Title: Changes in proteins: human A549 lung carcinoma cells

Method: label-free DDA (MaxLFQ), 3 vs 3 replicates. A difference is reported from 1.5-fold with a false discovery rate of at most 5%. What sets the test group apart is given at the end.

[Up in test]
APOL2: 13-fold, q=4e-05; FUNDC2: 7.6-fold, q=0.001; MSI2: 5.2-fold, q=0.03; ANKHD1: 4.2-fold, q=0.007; RTF1: 3.8-fold, q=0.04; BRCC3: 3.7-fold, q=0.003; RNF2: 3.7-fold, q=0.0008; RNASEH2A: 3.6-fold, q=0.001; ACSF2: 3.6-fold, q=0.005; CMAS: 3.5-fold, q=0.02; PTPN1: 3.3-fold, q=0.007; ZFP36L2: 3.1-fold, q=0.01; IRF2BP1: 3.1-fold, q=0.01; VPS33B: 3-fold, q=0.01.
TSR2: 2.9-fold, q=0.04; LLPH: 2.8-fold, q=0.02; H2AC6: 2.5-fold, q=0.002; BIRC6: 2.4-fold, q=0.03; RBM22: 2.4-fold, q=0.005; PPP1R8: 2.4-fold, q=0.02; MTCH1: 2.3-fold, q=0.02; TUBA3C: 2.3-fold, q=0.0007; CYRIB: 2.3-fold, q=0.0003; PTPRJ: 2.3-fold, q=0.01; HIP1: 2.3-fold, q=0.006; CEMIP2: 2.2-fold, q=0.0007; ERMP1: 2.1-fold, q=0.0005; SLK: 2.1-fold, q=0.001.
MTPAP: 2.1-fold, q=0.01; EXOC5: 2.1-fold, q=0.02; RPL22L1: 2.1-fold, q=0.003; DPYSL3: 2-fold, q=0.002; TSFM: 2-fold, q=0.008; LRRC40: 2-fold, q=0.004; ARHGAP18: 2-fold, q=0.003; CIRBP: 1.9-fold, q=0.01; ALDH3A1: 1.9-fold, q=5e-05; UBXN4: 1.9-fold, q=0.008; PDCD4: 1.9-fold, q=0.007; PPP2CB: 1.9-fold, q=0.02; DERA: 1.9-fold, q=0.01; AKAP12: 1.9-fold, q=0.001.
PPIG: 1.8-fold, q=0.04; BCL2L1: 1.8-fold, q=0.003; NCEH1: 1.8-fold, q=0.0005; ZC3H18: 1.8-fold, q=0.03; CPLX2: 1.8-fold, q=7e-05; CPD: 1.8-fold, q=0.001; GTF2E2: 1.8-fold, q=0.01; HMGA2: 1.8-fold, q=0.001; GOPC: 1.8-fold, q=0.006; FKBP5: 1.8-fold, q=0.006; CPT1A: 1.8-fold, q=0.001; SLC12A2: 1.8-fold, q=0.0004; SYNGR2: 1.8-fold, q=0.006; SLC16A1: 1.8-fold, q=0.01.
PGM2L1: 1.7-fold, q=0.0005; ZNF787: 1.7-fold, q=0.03; CDK4: 1.7-fold, q=0.04; SQLE: 1.7-fold, q=0.01; DLG1: 1.7-fold, q=0.02; DNAJC10: 1.7-fold, q=0.03; ACSL4: 1.7-fold, q=0.009; HMGCS1: 1.7-fold, q=0.0003; ALDH3B1: 1.7-fold, q=0.0004; RHPN2: 1.7-fold, q=0.03; MYEF2: 1.7-fold, q=0.01; ATP13A1: 1.6-fold, q=0.02; IGF2BP3: 1.6-fold, q=0.0001; HLA-B: 1.6-fold, q=0.03.
TTYH3: 1.6-fold, q=0.04; LMCD1: 1.6-fold, q=0.003; HKDC1: 1.6-fold, q=0.001; SPCS3: 1.6-fold, q=0.04; TACC1: 1.6-fold, q=0.01; DOHH: 1.6-fold, q=0.01; CPPED1: 1.6-fold, q=0.0007; DTD1: 1.6-fold, q=0.03; DNAJC13: 1.6-fold, q=0.02; BANF1: 1.6-fold, q=0.0004; TM9SF2: 1.6-fold, q=0.05; ASPSCR1: 1.6-fold, q=0.04; STAU2: 1.6-fold, q=0.006; NEDD4: 1.6-fold, q=0.02.
PDIA4: 1.6-fold, q=0.0002; EXOSC4: 1.6-fold, q=0.009; CA12: 1.6-fold, q=0.0006; QDPR: 1.6-fold, q=0.006; MVK: 1.6-fold, q=0.009; PDCD6: 1.6-fold, q=0.0005; DHCR7: 1.5-fold, q=0.0007; LYPLA2: 1.5-fold, q=0.007; NDUFB11: 1.5-fold, q=0.01; SEC23B: 1.5-fold, q=0.03; PLAA: 1.5-fold, q=0.008; SQOR: 1.5-fold, q=0.0005; DDX39A: 1.5-fold, q=0.005; TSPAN14: 1.5-fold, q=0.01.
RFC2: 1.5-fold, q=0.02; DDX52: 1.5-fold, q=0.02; TOLLIP: 1.5-fold, q=0.004; DHRS3: 1.5-fold, q=0.04; NCSTN: 1.5-fold, q=0.01.

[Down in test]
PRDX6: 5.7-fold, q=4e-05; NTS: 5-fold, q=0.01; PPIE: 4.7-fold, q=0.001; CDC123: 4.4-fold, q=0.003; AKAP13: 3.9-fold, q=0.01; NSA2: 3.4-fold, q=0.02; PPP6R3: 3-fold, q=0.001; CCDC86: 2.8-fold, q=0.001; TGOLN2: 2.7-fold, q=0.004; NDUFS7: 2.7-fold, q=0.0004; TMT1B: 2.7-fold, q=0.01; COA4: 2.7-fold, q=0.0003.
NOP9: 2.6-fold, q=0.005; POLD2: 2.6-fold, q=0.005; UBAP2: 2.6-fold, q=0.02; MRPL54: 2.5-fold, q=0.001; FERMT2: 2.5-fold, q=0.006; BCKDHA: 2.4-fold, q=0.04; RAD21: 2.4-fold, q=0.006; RPRD1B: 2.3-fold, q=0.001; ARHGAP1: 2.3-fold, q=7e-05; CLIC4: 2.3-fold, q=0.005; RETREG3: 2.3-fold, q=0.01; SRRM2: 2.3-fold, q=0.0004.
MPST: 2.3-fold, q=8e-05; RAP2B: 2.3-fold, q=0.01; LIMCH1: 2.2-fold, q=0.04; CSNK2A2: 2.2-fold, q=0.001; VRK1: 2.2-fold, q=0.02; RRM1: 2.2-fold, q=8e-05; ADI1: 2.1-fold, q=0.003; C11orf98: 2.1-fold, q=0.003; BABAM2: 2.1-fold, q=0.05; FKBP9: 2.1-fold, q=0.0006; FAM136A: 2-fold, q=0.0004; FAM107B: 2-fold, q=0.0006.
NPM3: 2-fold, q=0.001; EHD2: 1.9-fold, q=0.0001; TNFRSF1A: 1.9-fold, q=0.01; PCNA: 1.9-fold, q=5e-05; TACC2: 1.9-fold, q=0.004; H1-3: 1.9-fold, q=5e-05; EIF4EBP1: 1.9-fold, q=0.007; PLRG1: 1.9-fold, q=0.04; SERPINB9: 1.9-fold, q=0.0004; GMPPA: 1.9-fold, q=0.007; BPNT2: 1.8-fold, q=0.01; FADS1: 1.8-fold, q=0.02.
TBL2: 1.8-fold, q=0.003; TMEM256: 1.8-fold, q=0.009; PYCR1: 1.8-fold, q=0.004; PRRC2A: 1.8-fold, q=0.04; TK1: 1.8-fold, q=0.002; H1-2: 1.8-fold, q=0.0003; FLYWCH2: 1.8-fold, q=0.004; PNP: 1.8-fold, q=0.0002; DEGS1: 1.8-fold, q=0.006; AMIGO2: 1.8-fold, q=0.002; PMM2: 1.8-fold, q=0.0004; ACTG1: 1.8-fold, q=0.006.
ABCC2: 1.7-fold, q=0.006; FNDC3A: 1.7-fold, q=0.03; PPP1R7: 1.7-fold, q=0.02; H1-4: 1.7-fold, q=8e-05; CERS2: 1.7-fold, q=0.02; PDLIM5: 1.7-fold, q=0.0001; ZRANB2: 1.7-fold, q=0.02; POLR1G: 1.7-fold, q=0.006; GIPC1: 1.7-fold, q=0.006; PARN: 1.7-fold, q=0.04; C11orf54: 1.7-fold, q=0.03; SNAPIN: 1.7-fold, q=0.03.
MRPL47: 1.7-fold, q=0.006; PDE12: 1.6-fold, q=0.03; TSNAX: 1.6-fold, q=0.001; NDUFB8: 1.6-fold, q=0.02; LARP4: 1.6-fold, q=0.006; GMPR2: 1.6-fold, q=0.04; CDK12: 1.6-fold, q=0.02; RAB3GAP2: 1.6-fold, q=0.02; TAGLN: 1.6-fold, q=0.01; HMOX1: 1.6-fold, q=0.0001; FAH: 1.6-fold, q=0.006; DCTN4: 1.6-fold, q=0.009.
METTL1: 1.6-fold, q=0.02; TRIR: 1.6-fold, q=0.02; H2AC11: 1.6-fold, q=0.0006; CPSF1: 1.6-fold, q=0.009; GEMIN7: 1.6-fold, q=0.01; SRRM1: 1.6-fold, q=0.004; GRWD1: 1.6-fold, q=0.01; TMEM30A: 1.6-fold, q=0.02; H1-0: 1.5-fold, q=0.01; FTO: 1.5-fold, q=0.04; TIMM44: 1.5-fold, q=0.03; ALKBH5: 1.5-fold, q=0.01.
GPRC5A: 1.5-fold, q=0.006; ATE1: 1.5-fold, q=0.04; GORASP2: 1.5-fold, q=0.003; BPNT1: 1.5-fold, q=0.02; PXN: 1.5-fold, q=0.005.

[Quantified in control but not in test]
LPIN1: 3/3 replicates; TOMM20: 3/3 replicates; SNAP29: 3/3 replicates; RAD23A: 3/3 replicates; ADGRG1: 3/3 replicates; FN1: 3/3 replicates; NIF3L1: 3/3 replicates; NBN: 3/3 replicates; ARL6IP4: 3/3 replicates; LDLR: 3/3 replicates; MTUS1: 3/3 replicates; STAMBP: 3/3 replicates; CTU2: 3/3 replicates; MRPS30: 3/3 replicates; NCOR2: 3/3 replicates; CD276: 3/3 replicates; B3GAT3: 3/3 replicates; EARS2: 3/3 replicates; MRPL24: 3/3 replicates; CTSZ: 3/3 replicates; INTS14: 3/3 replicates; HELLS: 3/3 replicates; CCDC43: 3/3 replicates; B4GALT4: 3/3 replicates; AATF: 3/3 replicates.
ECE1: 3/3 replicates; TGFBI: 3/3 replicates; GTF2B: 3/3 replicates; PTDSS2: 3/3 replicates; FNDC3B: 3/3 replicates; RHOF: 3/3 replicates; THOC5: 3/3 replicates; GAMT: 3/3 replicates; MRI1: 3/3 replicates; AAR2: 3/3 replicates; SAAL1: 3/3 replicates; BDH2: 3/3 replicates; TRIP6: 3/3 replicates; RPF1: 3/3 replicates; TCF25: 3/3 replicates; COA7: 3/3 replicates; MGLL: 3/3 replicates; MPG: 3/3 replicates; CCDC9: 3/3 replicates; RPRD2: 3/3 replicates; SARG: 3/3 replicates; GOLGA7: 3/3 replicates; SKIC2: 3/3 replicates; MORF4L2: 3/3 replicates; SCYL2: 3/3 replicates.
TAPBP: 3/3 replicates; OCRL: 3/3 replicates; DCAF13: 3/3 replicates; WDR33: 3/3 replicates; ABRAXAS2: 3/3 replicates; MRPL34: 3/3 replicates; ALDH1A3: 3/3 replicates; MRPL22: 3/3 replicates; SLC67A1: 3/3 replicates; SLC39A10: 3/3 replicates; ACADSB: 3/3 replicates; GOLIM4: 3/3 replicates; EED: 3/3 replicates; LCMT1: 3/3 replicates.

The two groups: PRDX6 knockdown vs control siRNA. A549 lung adenocarcinoma cells were transfected with an siRNA against PRDX6 or with a non-targeting control siRNA, without irradiation. PRDX6 is a peroxiredoxin that also has phospholipase A2 activity. It helps repair oxidized membrane phospholipids, so losing it may leave cells more vulnerable to oxidative damage and ferroptosis.

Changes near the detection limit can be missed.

Peroxiredoxin-6 itself is among the most reduced proteins, which confirms the knockdown. Many other changes, such as APOL2, FUNDC2 and MSI2 up, have no obvious link to PRDX6 function, and siRNA off-target effects cannot be excluded. Some proliferation-associated proteins, including PCNA and RAD21, are lower.